TGGT1_266070 Ribosomal protein RPL31, Toxoplasma gondii

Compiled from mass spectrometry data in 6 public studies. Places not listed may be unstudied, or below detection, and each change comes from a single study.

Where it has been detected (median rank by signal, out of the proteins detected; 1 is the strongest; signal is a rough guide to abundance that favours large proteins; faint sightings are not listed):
* cultured cells  #240 of 2600 (1 study)
* tachyzoites  #360 of 4400 (3 studies, 240 to 570)

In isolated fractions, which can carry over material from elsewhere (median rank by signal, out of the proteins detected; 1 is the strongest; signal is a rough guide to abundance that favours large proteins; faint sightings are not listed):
* tachyzoites, cytoskeleton  #180 of 980 (1 study)

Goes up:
* cultured human cells; Toxoplasma gondii infection vs uninfected: quantified only in infected (n=6)